# CTHT_0060070 Uncharacterized protein in Chaetomium thermophilum [G0SEX8]

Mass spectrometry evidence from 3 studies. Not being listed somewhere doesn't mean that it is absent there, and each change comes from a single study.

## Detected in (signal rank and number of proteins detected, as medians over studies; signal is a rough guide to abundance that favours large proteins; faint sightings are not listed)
mycelium	rank 360 of 3700 (1 study)
cultured cells	rank 820 of 5000 (1 study)

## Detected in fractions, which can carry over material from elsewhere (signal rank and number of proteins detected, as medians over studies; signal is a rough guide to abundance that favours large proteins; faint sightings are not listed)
cultured cells, high-molecular-weight SEC fractions	rank 390 of 3000 (1 study)